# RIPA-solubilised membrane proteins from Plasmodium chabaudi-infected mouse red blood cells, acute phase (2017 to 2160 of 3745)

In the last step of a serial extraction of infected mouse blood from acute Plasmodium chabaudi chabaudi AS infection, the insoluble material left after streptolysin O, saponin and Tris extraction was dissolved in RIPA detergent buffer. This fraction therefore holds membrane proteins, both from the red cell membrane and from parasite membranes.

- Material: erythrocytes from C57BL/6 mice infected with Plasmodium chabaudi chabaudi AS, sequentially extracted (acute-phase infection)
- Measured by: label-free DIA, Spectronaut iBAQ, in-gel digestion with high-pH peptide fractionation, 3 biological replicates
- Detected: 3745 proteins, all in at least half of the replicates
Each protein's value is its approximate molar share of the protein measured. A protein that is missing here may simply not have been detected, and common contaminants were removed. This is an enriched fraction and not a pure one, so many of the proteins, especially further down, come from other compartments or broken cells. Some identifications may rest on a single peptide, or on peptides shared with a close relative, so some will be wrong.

PCHAS_0517600 (bromodomain protein 1, putative) from Plasmodium chabaudi: 9.4 ppm; PCHAS_1014000 (succinyl-CoA ligase) from Plasmodium chabaudi: 9.4 ppm; Asap1 (Arf-GAP with SH3 domain, ANK repeat and PH domain-containing protein 1) from Mus musculus: 9.4 ppm, annotated in: cytoplasm and membrane; Arhgdib (Rho GDP-dissociation inhibitor 2) from Mus musculus: 9.3 ppm, annotated in: cytoplasm and cytosol; Zdhhc5 (Palmitoyltransferase ZDHHC5) from Mus musculus: 9.3 ppm, annotated in: cell membrane; Sigirr (Single Ig IL-1-related receptor) from Mus musculus: 9.3 ppm, annotated in: membrane; Eif3f (Eukaryotic translation initiation factor 3 subunit F) from Mus musculus: 9.3 ppm, annotated in: cytoplasm; PCHAS_0520100 (conserved Plasmodium protein, unknown function) from Plasmodium chabaudi: 9.3 ppm; PCHAS_0418900 (ATP-dependent RNA helicase DDX60, putative) from Plasmodium chabaudi: 9.3 ppm; PCHAS_0409500 (eukaryotic translation initiation factor 3 subunit K, putative) from Plasmodium chabaudi: 9.3 ppm; Lars1 (Leucine--tRNA ligase, cytoplasmic) from Mus musculus: 9.2 ppm, annotated in: cytoplasm; Rars1 (Arginine--tRNA ligase, cytoplasmic) from Mus musculus: 9.2 ppm, annotated in: cytoplasm and cytosol; Fn3krp (Ketosamine-3-kinase) from Mus musculus: 9.2 ppm; Slc33a1 (Acetyl-coenzyme A transporter 1) from Mus musculus: 9.2 ppm, annotated in: endoplasmic reticulum; Calcrl (Calcitonin gene-related peptide type 1 receptor) from Mus musculus: 9.2 ppm, annotated in: cell membrane; PCHAS_0920900 (ribosome biogenesis regulatory protein, putative) from Plasmodium chabaudi: 9.1 ppm; St3gal4 (CMP-N-acetylneuraminate-beta-galactosamide-alpha-2,3-sialyltransferase 4) from Mus musculus: 9.1 ppm, annotated in: Golgi; Cct2 (T-complex protein 1 subunit beta) from Mus musculus: 9.1 ppm, annotated in: cytoplasm; St3gal1 (CMP-N-acetylneuraminate-beta-galactosamide-alpha-2,3-sialyltransferase 1) from Mus musculus: 9.1 ppm, annotated in: Golgi and secreted.
Ndufaf6 (NADH dehydrogenase (ubiquinone) complex I, assembly factor 6) from Mus musculus: 9.1 ppm, found in 2 of 3, annotated in: mitochondrion; Chst12 (Carbohydrate sulfotransferase 12) from Mus musculus: 9.1 ppm, annotated in: Golgi; Vwa8 (von Willebrand factor A domain-containing protein 8) from Mus musculus: 9.1 ppm, annotated in: mitochondrion; Mctp1 (Multiple C2 and transmembrane domain-containing protein 1) from Mus musculus: 9.1 ppm, annotated in: cytoplasmic vesicle and secretory vesicle; Rdx (Radixin) from Mus musculus: 9 ppm, annotated in: cell membrane and cytoplasm; Osbpl1a (Oxysterol-binding protein-related protein 1) from Mus musculus: 9 ppm, annotated in: late endosome; Psma4 (Proteasome subunit alpha type-4) from Mus musculus: 9 ppm, annotated in: cytoplasm and nucleus; Man2a1 (Alpha-mannosidase 2) from Mus musculus: 9 ppm, annotated in: Golgi; Ei24 (Etoposide-induced protein 2.4) from Mus musculus: 9 ppm, found in 2 of 3, annotated in: nucleus and cytoplasm; Plpbp (Pyridoxal phosphate homeostasis protein) from Mus musculus: 8.9 ppm; PCHAS_1018200 (selenoprotein, putative) from Plasmodium chabaudi: 8.9 ppm, found in 2 of 3; Mlycd (Malonyl-CoA decarboxylase, mitochondrial) from Mus musculus: 8.9 ppm, annotated in: cytoplasm and mitochondrion; Ide (Insulin-degrading enzyme) from Mus musculus: 8.9 ppm, annotated in: cytoplasm and cytosol; Rab36 (Ras-related protein Rab-36) from Mus musculus: 8.9 ppm, annotated in: Golgi; Ufd1 (Ubiquitin recognition factor in ER-associated degradation protein 1) from Mus musculus: 8.9 ppm, annotated in: nucleus and cytoplasm; PCHAS_1428100 (ER membrane protein complex subunit 1, putative) from Plasmodium chabaudi: 8.9 ppm; PCHAS_0713600 (tudor staphylococcal nuclease, putative) from Plasmodium chabaudi: 8.8 ppm; Rmdn2 (Regulator of microtubule dynamics protein 2) from Mus musculus: 8.8 ppm, annotated in: membrane and cytoplasm; Nxpe2 (NXPE family member 2) from Mus musculus: 8.8 ppm, annotated in: membrane.
PCHAS_0520200 (pyruvate kinase 2, putative) from Plasmodium chabaudi: 8.7 ppm; Npepps (Puromycin-sensitive aminopeptidase) from Mus musculus: 8.7 ppm, annotated in: cytoplasm and cytosol; Ankrd13c (Ankyrin repeat domain-containing protein 13C) from Mus musculus: 8.7 ppm, found in 2 of 3, annotated in: endoplasmic reticulum; Usp24 (Ubiquitin carboxyl-terminal hydrolase 24) from Mus musculus: 8.6 ppm; Cct5 (T-complex protein 1 subunit epsilon) from Mus musculus: 8.6 ppm, annotated in: cytoplasm and cytoskeleton; Rhbdf2 (Inactive rhomboid protein 2) from Mus musculus: 8.6 ppm, annotated in: endoplasmic reticulum; Psmd12 (26S proteasome non-ATPase regulatory subunit 12) from Mus musculus: 8.6 ppm; PCHAS_1312100 (histidine--tRNA ligase, putative) from Plasmodium chabaudi: 8.6 ppm; PCHAS_1145500 (tryptophan-rich protein) from Plasmodium chabaudi: 8.6 ppm; Rps28 (Small ribosomal subunit protein eS28) from Mus musculus: 8.5 ppm, annotated in: cytoplasm and cytosol; Trmt10c (tRNA methyltransferase 10 homolog C) from Mus musculus: 8.5 ppm, annotated in: mitochondrion; PCHAS_1443900 (DNA helicase 60, putative) from Plasmodium chabaudi: 8.5 ppm; PCHAS_1305700 (conserved protein, unknown function) from Plasmodium chabaudi: 8.5 ppm; Ndufaf5 (Arginine-hydroxylase NDUFAF5, mitochondrial) from Mus musculus: 8.5 ppm, annotated in: mitochondrion; Psmc1 (26S proteasome regulatory subunit 4) from Mus musculus: 8.4 ppm, annotated in: cytoplasm and nucleus; Rasgrp2 (RAS guanyl-releasing protein 2) from Mus musculus: 8.4 ppm, annotated in: cytoplasm and cytosol; PCHAS_0302800 (Plasmodium exported protein, unknown function) from Plasmodium chabaudi: 8.4 ppm; Eprs1 (Bifunctional glutamate/proline--tRNA ligase) from Mus musculus: 8.4 ppm, annotated in: cytoplasm and cytosol; PCHAS_0508600 (ATP synthase-associated protein, putative) from Plasmodium chabaudi: 8.4 ppm.
PCHAS_0914500 (insulinase, putative) from Plasmodium chabaudi: 8.4 ppm; PCHAS_0518800 (methionine--tRNA ligase, putative) from Plasmodium chabaudi: 8.4 ppm; PC000665.03.0 (ATPase ASNA1 homolog) from Plasmodium chabaudi: 8.4 ppm, annotated in: cytoplasm and endoplasmic reticulum; Tyk2 (Non-receptor tyrosine-protein kinase TYK2) from Mus musculus: 8.4 ppm; Mcf2l (Guanine nucleotide exchange factor DBS) from Mus musculus: 8.3 ppm, annotated in: cytoplasm and cell membrane; Psmc4 (26S proteasome regulatory subunit 6B) from Mus musculus: 8.3 ppm, annotated in: cytoplasm and nucleus; PCHAS_1426800 (RNA-binding protein, putative) from Plasmodium chabaudi: 8.3 ppm; PCHAS_1439100 (conserved Plasmodium protein, unknown function) from Plasmodium chabaudi: 8.3 ppm; Slc38a10 (Solute carrier family 38 member 10) from Mus musculus: 8.3 ppm, annotated in: membrane; Iars1 (Isoleucine--tRNA ligase, cytoplasmic) from Mus musculus: 8.3 ppm, annotated in: cytoplasm and cytosol; Acbd5 (Acyl-CoA-binding domain-containing protein 5) from Mus musculus: 8.3 ppm, annotated in: peroxisome; Gna11 (Guanine nucleotide-binding protein subunit alpha-11) from Mus musculus: 8.3 ppm, annotated in: cell membrane and cytoplasm; Mrps16 (Small ribosomal subunit protein bS16m) from Mus musculus: 8.3 ppm, found in 2 of 3, annotated in: mitochondrion; Psmg2 (Proteasome assembly chaperone 2) from Mus musculus: 8.3 ppm, found in 2 of 3, annotated in: nucleus; PCHAS_1413200 (eukaryotic translation initation factor 4 gamma, putative) from Plasmodium chabaudi: 8.3 ppm; Tagln2 (Transgelin-2) from Mus musculus: 8.3 ppm; Uqcrh (Cytochrome b-c1 complex subunit 6, mitochondrial) from Mus musculus: 8.3 ppm, annotated in: mitochondrion; Tbc1d17 (TBC1 domain family member 17) from Mus musculus: 8.3 ppm, annotated in: cytoplasmic vesicle and autophagosome; PCHAS_0616400 (conserved Plasmodium membrane protein, unknown function) from Plasmodium chabaudi: 8.3 ppm.
PCHAS_1421400 (conserved Plasmodium protein, unknown function) from Plasmodium chabaudi: 8.3 ppm, found in 2 of 3; Tmem175 (Endosomal/lysosomal proton channel TMEM175) from Mus musculus: 8.2 ppm, annotated in: endosome membrane and lysosome; PCHAS_1336700 (zinc finger protein, putative) from Plasmodium chabaudi: 8.2 ppm; Tubg1 (Tubulin gamma-1 chain) from Mus musculus: 8.2 ppm, annotated in: cytoplasm and cytoskeleton; PCHAS_1331400 (fam-a protein) from Plasmodium chabaudi: 8.2 ppm; PCHAS_0309800 (syntaxin, putative) from Plasmodium chabaudi: 8.1 ppm; Tardbp (TAR DNA-binding protein 43) from Mus musculus: 8.1 ppm, annotated in: nucleus and cytoplasm; Fads2 (Acyl-CoA 6-desaturase) from Mus musculus: 8.1 ppm, annotated in: endoplasmic reticulum; Slc66a2 (Solute carrier family 66 member 2) from Mus musculus: 8.1 ppm, found in 2 of 3, annotated in: membrane; Slc39a7 (Zinc transporter SLC39A7) from Mus musculus: 8.1 ppm, annotated in: endoplasmic reticulum and Golgi; Tsg101 (Tumor susceptibility gene 101 protein) from Mus musculus: 8 ppm, annotated in: cytoplasm and early endosome membrane; PCHAS_0803900 (importin-7, putative) from Plasmodium chabaudi: 8 ppm; Epb41l2 (Band 4.1-like protein 2) from Mus musculus: 8 ppm, annotated in: cytoplasm and cytoskeleton; Psmd3 (26S proteasome non-ATPase regulatory subunit 3) from Mus musculus: 8 ppm; Actn1 (Alpha-actinin-1) from Mus musculus: 8 ppm, annotated in: cytoplasm and cytoskeleton; Cct4 (T-complex protein 1 subunit delta) from Mus musculus: 7.9 ppm, annotated in: cytoplasm and melanosome; Coq5 (2-methoxy-6-polyprenyl-1,4-benzoquinol methylase, mitochondrial) from Mus musculus: 7.9 ppm, annotated in: mitochondrion; Skap2 (Src kinase-associated phosphoprotein 2) from Mus musculus: 7.9 ppm, annotated in: cytoplasm; PCHAS_1370800 (fam-a protein) from Plasmodium chabaudi: 7.9 ppm.
PCHAS_0621600 (Obg-like ATPase 1, putative) from Plasmodium chabaudi: 7.9 ppm; Yipf6 (Protein YIPF6) from Mus musculus: 7.9 ppm, found in 2 of 3, annotated in: Golgi; Olr1 (Oxidized low-density lipoprotein receptor 1) from Mus musculus: 7.8 ppm, annotated in: cell membrane and membrane raft; G3bp1 (Ras GTPase-activating protein-binding protein 1) from Mus musculus: 7.8 ppm, annotated in: cytoplasm and cytosol; Arcn1 (Coatomer subunit delta) from Mus musculus: 7.8 ppm, annotated in: cytoplasm and Golgi; Mydgf (Myeloid-derived growth factor) from Mus musculus: 7.7 ppm, annotated in: secreted and endoplasmic reticulum; PCHAS_0705100 (coatomer subunit gamma, putative) from Plasmodium chabaudi: 7.7 ppm; PCHAS_0809400 (proteasome activator 28, putative) from Plasmodium chabaudi: 7.7 ppm; PCHAS_0307300 (serine repeat antigen 1, putative) from Plasmodium chabaudi: 7.7 ppm; Elavl1 (ELAV-like protein 1) from Mus musculus: 7.7 ppm, annotated in: cytoplasm and nucleus; PCHAS_0416400 (coatomer subunit beta, putative) from Plasmodium chabaudi: 7.7 ppm; Psmd13 (26S proteasome non-ATPase regulatory subunit 13) from Mus musculus: 7.7 ppm; Purb (Transcriptional regulator protein Pur-beta) from Mus musculus: 7.7 ppm, annotated in: nucleus; Efnb1 (Ephrin-B1) from Mus musculus: 7.7 ppm, annotated in: cell membrane and membrane raft; Mars1 (Methionine--tRNA ligase, cytoplasmic) from Mus musculus: 7.7 ppm, annotated in: cytoplasm and cytosol; Lmtk2 (Serine/threonine-protein kinase LMTK2) from Mus musculus: 7.6 ppm, annotated in: membrane; Fahd2a (Oxaloacetate tautomerase Fahd2a, mitochondrial) from Mus musculus: 7.6 ppm, annotated in: mitochondrion; Slc2a1 (Solute carrier family 2, facilitated glucose transporter member 1) from Mus musculus: 7.6 ppm, annotated in: cell membrane and photoreceptor inner segment; Gstk1 (Glutathione S-transferase kappa 1) from Mus musculus: 7.6 ppm, annotated in: mitochondrion.
Scrib (Protein scribble homolog) from Mus musculus: 7.6 ppm, annotated in: cell membrane and cell junction; Ist1 (IST1 homolog) from Mus musculus: 7.6 ppm, annotated in: cytoplasmic vesicle and cytoplasm; Nipa1 (Magnesium transporter NIPA1) from Mus musculus: 7.6 ppm, annotated in: cell membrane and early endosome; PCHAS_1438400 (conserved Plasmodium protein, unknown function) from Plasmodium chabaudi: 7.5 ppm, found in 2 of 3; PCHAS_0419400 (Plasmodium exported protein, unknown function) from Plasmodium chabaudi: 7.5 ppm; Gorasp1 (Golgi reassembly-stacking protein 1) from Mus musculus: 7.5 ppm, annotated in: Golgi; Mpv17l2 (Mpv17-like protein 2) from Mus musculus: 7.5 ppm, annotated in: membrane and mitochondrion; Eif4e (Eukaryotic translation initiation factor 4E) from Mus musculus: 7.4 ppm, annotated in: cytoplasm and p-body; Itga4 (Integrin alpha-4) from Mus musculus: 7.4 ppm, annotated in: membrane; Rraga (Ras-related GTP-binding protein A) from Mus musculus: 7.4 ppm, annotated in: cytoplasm and nucleus; PCHAS_1429000 (protein phosphatase PPM5, putative) from Plasmodium chabaudi: 7.4 ppm, found in 2 of 3; Vars1 (Valine--tRNA ligase) from Mus musculus: 7.4 ppm; Tpp1 (Tripeptidyl-peptidase 1) from Mus musculus: 7.4 ppm, annotated in: lysosome and melanosome; Far1 (Fatty acyl-CoA reductase 1) from Mus musculus: 7.3 ppm, annotated in: peroxisome; Cux1 (Protein CASP) from Mus musculus: 7.3 ppm, annotated in: Golgi; Alg11 (GDP-Man:Man(3)GlcNAc(2)-PP-Dol alpha-1,2-mannosyltransferase) from Mus musculus: 7.3 ppm, annotated in: endoplasmic reticulum; Tmem129 (E3 ubiquitin-protein ligase TM129) from Mus musculus: 7.3 ppm, annotated in: endoplasmic reticulum; Hnrnpk (Heterogeneous nuclear ribonucleoprotein K) from Mus musculus: 7.3 ppm, annotated in: cytoplasm and nucleus; Rplp2 (Large ribosomal subunit protein P2) from Mus musculus: 7.3 ppm, found in 2 of 3.
Ebag9 (Receptor-binding cancer antigen expressed on SiSo cells) from Mus musculus: 7.2 ppm, found in 2 of 3, annotated in: Golgi; Phyhip (Phytanoyl-CoA hydroxylase-interacting protein) from Mus musculus: 7.2 ppm, found in 2 of 3; PCHAS_1313500 (M17 leucyl aminopeptidase, putative) from Plasmodium chabaudi: 7.2 ppm; Lamtor3 (Ragulator complex protein LAMTOR3) from Mus musculus: 7.2 ppm, found in 2 of 3, annotated in: late endosome membrane; PCHAS_1403900 (sodium/hydrogen exchanger, putative) from Plasmodium chabaudi: 7.2 ppm; Fam78a (Protein FAM78A) from Mus musculus: 7.2 ppm, found in 2 of 3; Pkp1 (Plakophilin-1) from Mus musculus: 7.2 ppm, annotated in: nucleus and cytoplasm; PCHAS_0505600 (apicoplast integral membrane protein, putative) from Plasmodium chabaudi: 7.2 ppm; Pnpla8 (Calcium-independent phospholipase A2-gamma) from Mus musculus: 7.1 ppm, annotated in: endoplasmic reticulum and mitochondrion; Paics (Bifunctional phosphoribosylaminoimidazole carboxylase/phosphoribosylaminoimidazole succinocarboxamide synthetase) from Mus musculus: 7.1 ppm; PCHAS_1357400 (cytochrome c oxidase subunit ApiCOX14, putative) from Plasmodium chabaudi: 7.1 ppm.